UQCRQ Ubiquinol-cytochrome c reductase complex III subunit VII in Chlorocebus sabaeus [A0A0D9RML3]

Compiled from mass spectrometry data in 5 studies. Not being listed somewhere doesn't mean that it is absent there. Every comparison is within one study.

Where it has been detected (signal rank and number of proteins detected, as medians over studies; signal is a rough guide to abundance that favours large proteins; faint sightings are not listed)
COS-7 cells  rank 930 of 7900 (1 study)
Vero E6 cells  rank 840 of 5100 (2 studies, 650 to 1000)
Vero E6 cells (Chlorocebus sabaeus with Severe acute respiratory syndrome coronavirus 2)  rank 1000 of 3400 (4 studies, 600 to 1500)